== CELE_K09G1.1, MARVEL domain-containing protein in Caenorhabditis elegans ==

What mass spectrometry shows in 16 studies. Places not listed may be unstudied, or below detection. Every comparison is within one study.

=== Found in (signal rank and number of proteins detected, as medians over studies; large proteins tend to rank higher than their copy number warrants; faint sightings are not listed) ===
  whole organism	no. 1400 of 4100 (4 studies, 440 to 1900)
  whole body	no. 1700 of 5100 (4 studies, 1100 to 2400)
  larva	no. 1900 of 3300 (1 study)
  whole animal	no. 2300 of 5200 (2 studies, 2000 to 2700)

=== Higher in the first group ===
  adult day 10 vs adult day 1 — single whole adult Caenorhabditis elegans worms — 3.8-fold (n=10)
  adult day 5 vs adult day 1 — single whole adult Caenorhabditis elegans worms — 1.7-fold (n=11)
  adult day 10 vs adult day 5 — single whole adult Caenorhabditis elegans worms — 2.1-fold (n=10)

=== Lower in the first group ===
  UV-B (60 mJ/cm2, 6 h) vs mock treatment — whole L1 larvae of Caenorhabditis elegans lin-52(n771) mutants — 1.9-fold (n=5)
  day 6 vs day 0, wild type — insoluble protein aggregates from Caenorhabditis elegans — 1.6-fold (n=3)
  added Sip1 vs no added chaperone — insoluble fraction of lysate from non-synchronized hsp-17 deletion Caenorhabditis elegans heated at 37 °C — 2-fold (n=4)
  day 5 vs day 1 of adulthood, wild type — whole adult C. elegans worms — 1.6-fold (n=4)

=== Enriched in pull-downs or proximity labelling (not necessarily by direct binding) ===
  SUTU-7::TurboID pull-down vs SEC-61.B TurboID control — streptavidin pull-downs of biotinylated proteins from whole L4/young adult Caenorhabditis elegans MP3 strain — 2.3-fold (n=3)
  SUTU-7::TurboID pull-down in maco-1 mutant vs SEC-61.B TurboID control — streptavidin pull-downs of biotinylated proteins from whole L4/young adult Caenorhabditis elegans MP3 strain — 2.2-fold (n=3)